## atp6v1c1a V-type proton ATPase subunit C 1-A, Danio rerio

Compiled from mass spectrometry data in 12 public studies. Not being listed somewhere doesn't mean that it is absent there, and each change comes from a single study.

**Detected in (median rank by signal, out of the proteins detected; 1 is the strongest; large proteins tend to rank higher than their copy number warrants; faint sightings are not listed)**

eye — #400 of 2700 (1 study)
larva — #630 of 6000 (1 study)
telencephalon — #260 of 700 (1 study)
retina — #430 of 1300 (1 study)
embryo — #1200 of 5700 (2 studies, 1200 to 1300)
gastrointestinal tract — #670 of 1700 (1 study)
sperm — #1800 of 4700 (1 study)
larval trunk — #2100 of 5700 (1 study)
atrium — #2100 of 5300 (1 study)
ventricle — #2500 of 5000 (1 study)
PAC2 cells — #3100 of 6400 (1 study)
liver — #3500 of 5200 (1 study)